**TGOLN2 (TGOLN2 protein) in Bos taurus**

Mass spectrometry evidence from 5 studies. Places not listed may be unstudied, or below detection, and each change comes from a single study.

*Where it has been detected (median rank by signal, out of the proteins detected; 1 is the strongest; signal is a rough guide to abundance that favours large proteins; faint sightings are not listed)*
milk | no. 200 of 410 (1 study)
milk (Bos mutus with Bos taurus) | no. 210 of 410 (1 study)
testis | no. 1900 of 4400 (1 study)
MDBK cells | no. 1700 of 3100 (1 study)
MDBK cells (Bos taurus with Caprine alphaherpesvirus 1) | no. 1700 of 3100 (1 study)
kidney | no. 3100 of 5200 (1 study)
arcuate nucleus | no. 3000 of 4300 (1 study)